ytnA – Uncharacterized amino acid permease YtnA, Pseudomonas putida [Q88NZ4]

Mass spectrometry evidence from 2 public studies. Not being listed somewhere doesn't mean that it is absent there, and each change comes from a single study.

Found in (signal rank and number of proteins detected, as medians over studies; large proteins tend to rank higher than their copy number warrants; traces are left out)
  cultured cells — rank 1400 of 2100 (1 study)

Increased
  p-coumarate added to D-alanine and L-malate vs D-alanine and L-malate alone — engineered Pseudomonas putida KT2440 strain grown in M9 minimal medium — 2.3x (n=3)
  acetate vs glucose as sole carbon source — rhamnolipid-producing Pseudomonas putida JAG1 (KT2440 derivative) cells grown in M9 mineral medium — 6.1x (n=5)